TurboID proximity labeling of MAFG versus a nuclear TurboID control in human WM164 melanoma cells

MAFG is a small MAF transcription factor. It has a basic leucine zipper and no activation domain of its own, and it acts by pairing with partners such as NRF2 and BACH1 at antioxidant response elements. Human WM164 melanoma cells expressed the biotin ligase TurboID fused to MAFG, or TurboID carrying a nuclear localization signal as a spatial control. Cells were given biotin for 10 minutes, and biotinylated proteins were captured on streptavidin and identified by label-free mass spectrometry.

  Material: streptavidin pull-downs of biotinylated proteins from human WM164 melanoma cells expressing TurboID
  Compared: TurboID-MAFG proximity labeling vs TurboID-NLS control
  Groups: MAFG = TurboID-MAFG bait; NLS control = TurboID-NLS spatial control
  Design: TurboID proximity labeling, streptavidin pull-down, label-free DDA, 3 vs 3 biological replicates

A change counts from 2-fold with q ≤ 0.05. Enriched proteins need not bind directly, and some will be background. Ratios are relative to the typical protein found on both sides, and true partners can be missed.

Of 2117 proteins tested, 36 were enriched.

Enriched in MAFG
symbol	description	fold change	consistent replicates	q
BACH1	Transcription regulator protein BACH1	470-fold	3/3	7e-06
GATA4	Transcription factor GATA-4	41-fold	3/3	0.002
ZNF536	Zinc finger protein 536	15-fold	3/3	0.001
CEP350	Centrosome-associated protein 350	9.3-fold	3/3	0.01
NFIX	Nuclear factor 1 X-type	6.6-fold	3/3	0.002
SYNRG	Synergin gamma	6.3-fold	3/3	0.006
ZNF292	Zinc finger protein 292	6-fold	3/3	0.02
ATF2	Cyclic AMP-dependent transcription factor ATF-2	6-fold	3/3	0.03
SPTAN1	Spectrin alpha chain, non-erythrocytic 1	5.3-fold	3/3	0.009
ZFHX3	Zinc finger homeobox protein 3	5.1-fold	3/3	0.05
CUX1	Homeobox protein cut-like 1	4.5-fold	3/3	0.01
BHLHE41	Class E basic helix-loop-helix protein 41	4.3-fold	3/3	0.01
SOX10	Transcription factor SOX-10	4-fold	3/3	0.01
SOX5	Transcription factor SOX-5	3.8-fold	3/3	0.02
SPATA20	Spermatogenesis-associated protein 20	3.6-fold	3/3	0.04
CYGB	Cytoglobin	3.5-fold	3/3	0.03
PPA2	Inorganic pyrophosphatase 2, mitochondrial	3.4-fold	2/2	0.02
FOSL1	Fos-related antigen 1	3.2-fold	2/2	0.02
BDH1	D-beta-hydroxybutyrate dehydrogenase, mitochondrial	3.1-fold	3/3	0.03
SPAG9	C-Jun-amino-terminal kinase-interacting protein 4	2.9-fold	3/3	0.05
ZNF362	Zinc finger protein 362	2.9-fold	3/3	0.02
CHD7	Chromodomain-helicase-DNA-binding protein 7	2.8-fold	3/3	0.005
ANKHD1	Ankyrin repeat and KH domain-containing protein 1	2.7-fold	3/3	0.01
UFL1	E3 UFM1-protein ligase 1	2.6-fold	3/3	0.04
MAP1B	Microtubule-associated protein 1B	2.6-fold	3/3	0.008
CREB1	Cyclic AMP-responsive element-binding protein 1	2.5-fold	3/3	0.03
ATP5PD	ATP synthase peripheral stalk subunit d, mitochondrial	2.5-fold	3/3	0.02
AASS	Alpha-aminoadipic semialdehyde synthase, mitochondrial	2.4-fold	3/3	0.02
ACSL1	Long-chain-fatty-acid--CoA ligase 1	2.4-fold	3/3	0.04
BNC2	Zinc finger protein basonuclin-2	2.4-fold	3/3	0.03
FKBP8	Peptidyl-prolyl cis-trans isomerase FKBP8	2.4-fold	3/3	0.04
LZTS1	Leucine zipper putative tumor suppressor 1	2.3-fold	3/3	0.01
RREB1	Ras-responsive element-binding protein 1	2.3-fold	3/3	0.01
SEPTIN6	Septin-6	2.2-fold	3/3	0.04
QTRT2	Queuine tRNA-ribosyltransferase accessory subunit 2	2.2-fold	3/3	0.04

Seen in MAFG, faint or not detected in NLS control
gene name	name	replicates detected
MAFG	Transcription factor MafG	3/3

BACH1, a well-known heterodimer partner of small MAF proteins, shows by far the strongest enrichment over the nuclear control. Other transcription regulators are also enriched, including the melanocyte lineage factor SOX10 and the bZIP proteins ATF2, CREB1 and FOSL1, which fits a leucine-zipper factor working within the melanoma transcriptional network. Proximity labeling marks neighbours within a few nanometres and does not prove direct binding, and the MAFG fusion is an expressed construct rather than the endogenous protein.